# Sec. in Arabidopsis thaliana

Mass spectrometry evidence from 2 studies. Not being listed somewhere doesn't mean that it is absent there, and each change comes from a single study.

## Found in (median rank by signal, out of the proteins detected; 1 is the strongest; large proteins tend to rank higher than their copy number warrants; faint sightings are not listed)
- shoot | rank 2300 of 3700 (1 study)

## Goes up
- proUBQ10::sfGFP-MfnG (OMY-producing) vs wild type [shoots of 14-day-old Arabidopsis thaliana seedlings grown on MS Gelzan plates]: 1.7x (n=3)

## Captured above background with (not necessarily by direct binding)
- TurboID-ROP6 pull-down vs TurboID-YFP alone, both mock-treated [streptavidin pull-downs from 7-day-old Arabidopsis thaliana seedlings expressing TurboID-Venus-ROP6 vs streptavidin pull-downs from 7-day-old Arabidopsis thaliana seedlings expressing TurboID-YFP]: 9.2x (n=3)